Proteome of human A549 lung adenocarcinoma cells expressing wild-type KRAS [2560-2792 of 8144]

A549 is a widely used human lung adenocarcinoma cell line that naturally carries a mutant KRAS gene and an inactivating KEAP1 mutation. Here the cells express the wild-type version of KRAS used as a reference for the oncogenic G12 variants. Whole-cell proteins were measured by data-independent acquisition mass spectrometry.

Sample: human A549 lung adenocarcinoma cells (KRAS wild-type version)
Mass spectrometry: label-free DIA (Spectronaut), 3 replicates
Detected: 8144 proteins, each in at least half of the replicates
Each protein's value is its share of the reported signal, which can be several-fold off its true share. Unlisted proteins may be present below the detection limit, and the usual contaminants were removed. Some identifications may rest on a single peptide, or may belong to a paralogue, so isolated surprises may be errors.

Rank,Gene,Protein id,Name,Abundance (ppm)
2560,KYAT3,Q6YP21,Kynurenine--oxoglutarate transaminase 3,50
2561,GALE,Q14376,UDP-glucose 4-epimerase,50
2562,GALT,P07902,Galactose-1-phosphate uridylyltransferase,50
2563,MSTO1,Q9BUK6,Protein misato homolog 1,50
2564,CCDC51,Q96ER9,Mitochondrial potassium channel,50
2565,NEK6,Q9HC98,Serine/threonine-protein kinase Nek6,50
2566,AMFR,Q9UKV5,E3 ubiquitin-protein ligase AMFR,50
2567,BICC1,Q9H694,Protein bicaudal C homolog 1,50
2568,ARMT1,Q9H993,Damage-control phosphatase ARMT1,50
2569,EML2,O95834,Echinoderm microtubule-associated protein-like 2,50
2570,KIF3A,Q9Y496,Kinesin-like protein KIF3A,50
2571,POLRMT,O00411,"DNA-directed RNA polymerase, mitochondrial",50
2572,TOP1,P11387,DNA topoisomerase 1,50
2573,SMARCB1,Q12824,SWI/SNF-related matrix-associated actin-dependent regulator of chromatin subfamily B member 1,50
2574,IRF2BP1,Q8IU81,Interferon regulatory factor 2-binding protein 1,50
2575,TMEM214,Q6NUQ4,Transmembrane protein 214,50
2576,PFDN4,Q9NQP4,Prefoldin subunit 4,50
2577,GDAP1,Q8TB36,Ganglioside-induced differentiation-associated protein 1,50
2578,BCL2L13,Q9BXK5,Bcl-2-like protein 13,50
2579,KIF1B,O60333,Kinesin-like protein KIF1B,50
2580,UBE4A,Q14139,Ubiquitin conjugation factor E4 A,50
2581,CIP2A,Q8TCG1,Protein CIP2A,50
2582,HIF1AN,Q9NWT6,Hypoxia-inducible factor 1-alpha inhibitor,49
2583,WASHC2A,Q641Q2,WASH complex subunit 2A,49
2584,LARP4,Q71RC2,La-related protein 4,49
2585,SLC4A7,Q9Y6M7,Sodium bicarbonate cotransporter 3,49
2586,MRPL20,Q9BYC9,Large ribosomal subunit protein bL20m,49
2587,SLC33A1,O00400,Acetyl-coenzyme A transporter 1,49
2588,MID1,O15344,E3 ubiquitin-protein ligase Midline-1,49
2589,IGF1R,P08069,Insulin-like growth factor 1 receptor,49
2590,NRBP1,Q9UHY1,Nuclear receptor-binding protein,49
2591,TIMM13,Q9Y5L4,Mitochondrial import inner membrane translocase subunit Tim13,49
2592,AAMP,Q13685,Angio-associated migratory cell protein,49
2593,RPP30,P78346,Ribonuclease P protein subunit p30,49
2594,GTF2IRD2B,Q6EKJ0,General transcription factor II-I repeat domain-containing protein 2B,49
2595,MAPK14,Q16539,Mitogen-activated protein kinase 14,49
2596,ILKAP,Q9H0C8,Integrin-linked kinase-associated serine/threonine phosphatase 2C,49
2597,PARP4,Q9UKK3,Protein mono-ADP-ribosyltransferase PARP4,49
2598,KDM1A,O60341,Lysine-specific histone demethylase 1A,49
2599,CDC42BPB,Q9Y5S2,Serine/threonine-protein kinase MRCK beta,49
2600,NUCKS1,Q9H1E3,Nuclear ubiquitous casein and cyclin-dependent kinase substrate 1,49
2601,LARS2,Q15031,"Leucine--tRNA ligase, mitochondrial",49
2602,ALG9,Q9H6U8,"Alpha-1,2-mannosyltransferase ALG9",49
2603,HACD2,Q6Y1H2,Very-long-chain (3R)-3-hydroxyacyl-CoA dehydratase 2,49
2604,RBM15B,Q8NDT2,Putative RNA-binding protein 15B,49
2605,ZNF579,Q8NAF0,Zinc finger protein 579,49
2606,ZFYVE16,Q7Z3T8,Zinc finger FYVE domain-containing protein 16,49
2607,MTCL1,Q9Y4B5,Microtubule cross-linking factor 1,49
2608,DIP2B,Q9P265,Disco-interacting protein 2 homolog B,49
2609,NANP,Q8TBE9,N-acylneuraminate-9-phosphatase,49
2610,ZNF706,Q9Y5V0,Zinc finger protein 706,49
2611,GOLGA2,Q08379,Golgin subfamily A member 2,49
2612,QTRT1,Q9BXR0,Queuine tRNA-ribosyltransferase catalytic subunit 1,49
2613,OCRL,Q01968,Inositol polyphosphate 5-phosphatase OCRL,49
2614,ME3,Q16798,"NADP-dependent malic enzyme, mitochondrial",49
2615,HPS6,Q86YV9,BLOC-2 complex member HPS6,49
2616,PTDSS2,Q9BVG9,Phosphatidylserine synthase 2,49
2617,UPP1,Q16831,Uridine phosphorylase 1,49
2618,ERGIC3,Q9Y282,Endoplasmic reticulum-Golgi intermediate compartment protein 3,48
2619,UBE2C,O00762,Ubiquitin-conjugating enzyme E2 C,48
2620,CLPP,Q16740,"ATP-dependent Clp protease proteolytic subunit, mitochondrial",48
2621,SMAD3,P84022,Mothers against decapentaplegic homolog 3,48
2622,P3H2,Q8IVL5,Prolyl 3-hydroxylase 2,48
2623,ASL,P04424,Argininosuccinate lyase,48
2624,LRRC8A,Q8IWT6,Volume-regulated anion channel subunit LRRC8A,48
2625,ICAM1,P05362,Intercellular adhesion molecule 1,48
2626,MCU,Q8NE86,"Calcium uniporter protein, mitochondrial",48
2627,VPS33A,Q96AX1,Vacuolar protein sorting-associated protein 33A,48
2628,HKDC1,Q2TB90,Hexokinase HKDC1,48
2629,VPS51,Q9UID3,Vacuolar protein sorting-associated protein 51 homolog,48
2630,TSEN54,Q7Z6J9,tRNA-splicing endonuclease subunit Sen54,48
2631,RALA,P11233,Ras-related protein Ral-A,48
2632,INSR,P06213,Insulin receptor,48
2633,FASTKD5,Q7L8L6,"FAST kinase domain-containing protein 5, mitochondrial",48
2634,NELFCD,Q8IXH7,Negative elongation factor C/D,48
2635,SELENOT,P62341,Thioredoxin reductase-like selenoprotein T,48
2636,UTP15,Q8TED0,U3 small nucleolar RNA-associated protein 15 homolog,48
2637,UACA,Q9BZF9,Uveal autoantigen with coiled-coil domains and ankyrin repeats,48
2638,SMARCE1,Q969G3,SWI/SNF-related matrix-associated actin-dependent regulator of chromatin subfamily E member 1,48
2639,PAPSS2,O95340,Bifunctional 3'-phosphoadenosine 5'-phosphosulfate synthase 2,48
2640,AK4,P27144,"Adenylate kinase 4, mitochondrial",48
2641,PYM1,Q9BRP8,Partner of Y14 and mago,48
2642,PPT1,P50897,Palmitoyl-protein thioesterase 1,48
2643,INPPL1,O15357,"Phosphatidylinositol 3,4,5-trisphosphate 5-phosphatase 2",48
2644,LRRFIP2,Q9Y608,Leucine-rich repeat flightless-interacting protein 2,48
2645,ADA,P00813,Adenosine deaminase,48
2646,VPS36,Q86VN1,Vacuolar protein-sorting-associated protein 36,48
2647,ERAL1,O75616,"GTPase Era, mitochondrial",48
2648,CUL2,Q13617,Cullin-2,48
2649,MRPL15,Q9P015,Large ribosomal subunit protein uL15m,48
2650,NUCB2,P80303,Nucleobindin-2,48
2651,GTF2F2,P13984,General transcription factor IIF subunit 2,48
2652,QRICH1,Q2TAL8,Transcriptional regulator QRICH1,48
2653,UQCRB,P14927,Cytochrome b-c1 complex subunit 7,48
2654,CD46,P15529,Membrane cofactor protein,47
2655,PC,P11498,"Pyruvate carboxylase, mitochondrial",47
2656,RHOT1,Q8IXI2,Mitochondrial Rho GTPase 1,47
2657,EIF2D,P41214,Eukaryotic translation initiation factor 2D,47
2658,PRKAR1A,P10644,cAMP-dependent protein kinase type I-alpha regulatory subunit,47
2659,UTP3,Q9NQZ2,Something about silencing protein 10,47
2660,EED,O75530,Polycomb protein EED,47
2661,NOC4L,Q9BVI4,Nucleolar complex protein 4 homolog,47
2662,LEMD3,Q9Y2U8,Inner nuclear membrane protein Man1,47
2663,CEBPZ,Q03701,CCAAT/enhancer-binding protein zeta,47
2664,EGLN1,Q9GZT9,Egl nine homolog 1,47
2665,POLR2B,P30876,DNA-directed RNA polymerase II subunit RPB2,47
2666,SNX12,Q9UMY4,Sorting nexin-12,47
2667,MRPL23,Q16540,Large ribosomal subunit protein uL23m,47
2668,DDX20,Q9UHI6,Probable ATP-dependent RNA helicase DDX20,47
2669,ATG9A,Q7Z3C6,Autophagy-related protein 9A,47
2670,PLIN2,Q99541,Perilipin-2,47
2671,MTFP1,Q9UDX5,Mitochondrial fission process protein 1,47
2672,AK1,P00568,Adenylate kinase isoenzyme 1,47
2673,RIMOC1,A6NDU8,RAB7A-interacting MON1-CCZ1 complex subunit 1,47
2674,PLPBP,O94903,Pyridoxal phosphate homeostasis protein,47
2675,MAP2K3,P46734,Dual specificity mitogen-activated protein kinase kinase 3,47
2676,L2HGDH,Q9H9P8,"L-2-hydroxyglutarate dehydrogenase, mitochondrial",47
2677,WRAP53,Q9BUR4,Telomerase Cajal body protein 1,47
2678,PIGS,Q96S52,GPI-anchor transamidase component PIGS,47
2679,SULT2B1,O00204,Sulfotransferase 2B1,47
2680,ANAPC4,Q9UJX5,Anaphase-promoting complex subunit 4,47
2681,HTRA2,O43464,"Serine protease HTRA2, mitochondrial",47
2682,FMR1,Q06787,Fragile X messenger ribonucleoprotein 1,47
2683,NIPSNAP3A,Q9UFN0,Protein NipSnap homolog 3A,47
2684,RCOR1,Q9UKL0,REST corepressor 1,47
2685,GOLGA3,Q08378,Golgin subfamily A member 3,47
2686,PTCD1,O75127,"Pentatricopeptide repeat-containing protein 1, mitochondrial",47
2687,DDT,P30046,D-dopachrome decarboxylase,47
2688,SMG8,Q8ND04,Nonsense-mediated mRNA decay factor SMG8,47
2689,PKN1,Q16512,Serine/threonine-protein kinase N1,47
2690,NARS2,Q96I59,Asparaginyl-tRNA synthetase,47
2691,PSMD9,O00233,26S proteasome non-ATPase regulatory subunit 9,47
2692,CDC16,Q13042,Cell division cycle protein 16 homolog,47
2693,DHX32,Q7L7V1,Putative pre-mRNA-splicing factor ATP-dependent RNA helicase DHX32,46
2694,ATPAF1,Q5TC12,ATP synthase mitochondrial F1 complex assembly factor 1,46
2695,MPG,P29372,DNA-3-methyladenine glycosylase,46
2696,ITGA2,P17301,Integrin alpha-2,46
2697,MPRIP,Q6WCQ1,Myosin phosphatase Rho-interacting protein,46
2698,GNAI1,P63096,Guanine nucleotide-binding protein G(i) subunit alpha-1,46
2699,BAZ1B,Q9UIG0,Tyrosine-protein kinase BAZ1B,46
2700,MRPL49,Q13405,Large ribosomal subunit protein mL49,46
2701,ATL2,Q8NHH9,Atlastin-2,46
2702,CMIP,Q8IY22,C-Maf-inducing protein,46
2703,KSR1,Q8IVT5,Kinase suppressor of Ras 1,46
2704,STX18,Q9P2W9,Syntaxin-18,46
2705,SPNS1,Q9H2V7,Protein spinster homolog 1,46
2706,PTPRF,P10586,Receptor-type tyrosine-protein phosphatase F,46
2707,RTF1,Q92541,RNA polymerase-associated protein RTF1 homolog,46
2708,ZNF598,Q86UK7,E3 ubiquitin-protein ligase ZNF598,46
2709,WDFY1,Q8IWB7,WD repeat and FYVE domain-containing protein 1,46
2710,GSK3A,P49840,Glycogen synthase kinase-3 alpha,46
2711,GNL3L,Q9NVN8,Guanine nucleotide-binding protein-like 3-like protein,46
2712,MAP3K20,Q9NYL2,Mitogen-activated protein kinase kinase kinase 20,46
2713,C11orf68,Q9H3H3,UPF0696 protein C11orf68,46
2714,C17orf75,Q9HAS0,Protein Njmu-R1,46
2715,TRIP12,Q14669,E3 ubiquitin-protein ligase TRIP12,46
2716,EMC6,Q9BV81,ER membrane protein complex subunit 6,46
2717,NDUFA3,O95167,NADH dehydrogenase [ubiquinone] 1 alpha subcomplex subunit 3,46
2718,MRPS24,Q96EL2,Small ribosomal subunit protein uS3m,46
2719,RUSF1,Q96GQ5,RUS family member 1,46
2720,PSMG2,Q969U7,Proteasome assembly chaperone 2,46
2721,UTP14A,Q9BVJ6,U3 small nucleolar RNA-associated protein 14 homolog A,46
2722,GTF3C3,Q9Y5Q9,General transcription factor 3C polypeptide 3,46
2723,RPP38,P78345,Ribonuclease P protein subunit p38,46
2724,CLIP1,P30622,CAP-Gly domain-containing linker protein 1,46
2725,MRPS15,P82914,Small ribosomal subunit protein uS15m,46
2726,AKAP1,Q92667,"A-kinase anchor protein 1, mitochondrial",46
2727,NPC2,P61916,NPC intracellular cholesterol transporter 2,46
2728,RNPS1,Q15287,RNA-binding protein with serine-rich domain 1,46
2729,METTL13,Q8N6R0,eEF1A lysine and N-terminal methyltransferase,46
2730,POLR2F,P61218,"DNA-directed RNA polymerases I, II, and III subunit RPABC2",46
2731,ARHGEF7,Q14155,Rho guanine nucleotide exchange factor 7,46
2732,DPF2,Q92785,Zinc finger protein ubi-d4,46
2733,CCNK,O75909,Cyclin-K,46
2734,ECI2,O75521,Enoyl-CoA delta isomerase 2,46
2735,CSNK1D,P48730,Casein kinase I isoform delta,46
2736,COPS7B,Q9H9Q2,COP9 signalosome complex subunit 7b,46
2737,TRA2A,Q13595,Transformer-2 protein homolog alpha,46
2738,MRPL18,Q9H0U6,Large ribosomal subunit protein uL18m,46
2739,AP3S1,Q92572,AP-3 complex subunit sigma-1,46
2740,DCTN3,O75935,Dynactin subunit 3,46
2741,CLMN,Q96JQ2,Calmin,45
2742,MAPK1IP1L,Q8NDC0,MAPK-interacting and spindle-stabilizing protein-like,45
2743,TSPAN15,O95858,Tetraspanin-15,45
2744,RABAC1,Q9UI14,Prenylated Rab acceptor protein 1,45
2745,NOP16,Q9Y3C1,Nucleolar protein 16,45
2746,EXOC5,O00471,Exocyst complex component 5,45
2747,GGCX,P38435,Vitamin K-dependent gamma-carboxylase,45
2748,NHP2,Q9NX24,H/ACA ribonucleoprotein complex subunit 2,45
2749,RAB9A,P51151,Ras-related protein Rab-9A,45
2750,CTAGE1,CTAGE1,,45
2751,GINS3,Q9BRX5,DNA replication complex GINS protein PSF3,45
2752,TNS1,Q9HBL0,Tensin-1,45
2753,NFS1,Q9Y697,Cysteine desulfurase,45
2754,POLR2A,P24928,DNA-directed RNA polymerase II subunit RPB1,45
2755,CLCN7,P51798,H(+)/Cl(-) exchange transporter 7,45
2756,ARMCX3,Q9UH62,Armadillo repeat-containing X-linked protein 3,45
2757,PDCL3,Q9H2J4,Phosducin-like protein 3,45
2758,RBM33,Q96EV2,RNA-binding protein 33,45
2759,TOP2A,P11388,DNA topoisomerase 2-alpha,45
2760,MRPS12,O15235,Small ribosomal subunit protein uS12m,45
2761,GPKOW,Q92917,G-patch domain and KOW motifs-containing protein,45
2762,SCAMP1,O15126,Secretory carrier-associated membrane protein 1,45
2763,TMED3,Q9Y3Q3,Transmembrane emp24 domain-containing protein 3,45
2764,BAG2,O95816,BAG family molecular chaperone regulator 2,45
2765,MEAK7,Q6P9B6,MTOR-associated protein MEAK7,45
2766,RCE1,Q9Y256,CAAX prenyl protease 2,45
2767,SIL1,Q9H173,Nucleotide exchange factor SIL1,45
2768,AGRN,O00468,Agrin,45
2769,TMEM165,Q9HC07,Putative divalent cation/proton antiporter TMEM165,45
2770,MPZL1,O95297,Myelin protein zero-like protein 1,45
2771,GNPAT,O15228,Dihydroxyacetone phosphate acyltransferase,45
2772,CDC34,P49427,Ubiquitin-conjugating enzyme E2 R1,45
2773,PCMT1,P22061,Protein-L-isoaspartate(D-aspartate) O-methyltransferase,45
2774,STRN4,Q9NRL3,Striatin-4,45
2775,FLOT1,O75955,Flotillin-1,45
2776,PTPN12,Q05209,Tyrosine-protein phosphatase non-receptor type 12,45
2777,ABCB6,Q9NP58,ATP-binding cassette sub-family B member 6,45
2778,DHX16,O60231,Pre-mRNA-splicing factor ATP-dependent RNA helicase DHX16,45
2779,TRADD,Q15628,Tumor necrosis factor receptor type 1-associated DEATH domain protein,45
2780,PFDN6,O15212,Prefoldin subunit 6,45
2781,CIT,O14578,Citron Rho-interacting kinase,45
2782,RAB12,Q6IQ22,Ras-related protein Rab-12,45
2783,SIN3A,Q96ST3,Paired amphipathic helix protein Sin3a,45
2784,CHERP,Q8IWX8,Calcium homeostasis endoplasmic reticulum protein,45
2785,METTL16,Q86W50,RNA N(6)-adenosine-methyltransferase METTL16,45
2786,RAP2B,P61225,Ras-related protein Rap-2b,44
2787,CPSF2,Q9P2I0,Cleavage and polyadenylation specificity factor subunit 2,44
2788,CDK5,Q00535,Cyclin-dependent kinase 5,44
2789,ACOX3,O15254,Peroxisomal acyl-coenzyme A oxidase 3,44
2790,RASSF2,P50749,Ras association domain-containing protein 2,44
2791,VPS26B,Q4G0F5,Vacuolar protein sorting-associated protein 26B,44
2792,CCDC93,Q567U6,Coiled-coil domain-containing protein 93,44